exo84 Exocyst complex component exo84 in Schizosaccharomyces pombe [O14226]

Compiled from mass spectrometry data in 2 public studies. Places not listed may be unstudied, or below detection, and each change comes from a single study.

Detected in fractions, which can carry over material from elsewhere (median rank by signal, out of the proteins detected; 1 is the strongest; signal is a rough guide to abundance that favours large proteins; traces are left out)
cultured cells, culture medium; rank 380 of 2800 (1 study)

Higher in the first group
Schizosaccharomyces pombe whole-cell lysates | phosphate-free medium for 24 h vs before starvation | 1.6-fold

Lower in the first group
culture medium of Schizosaccharomyces pombe cells grown in defined synthetic medium for 12 h | phosphate starvation for 12 h vs phosphate-replete medium | 1.7-fold (n=3)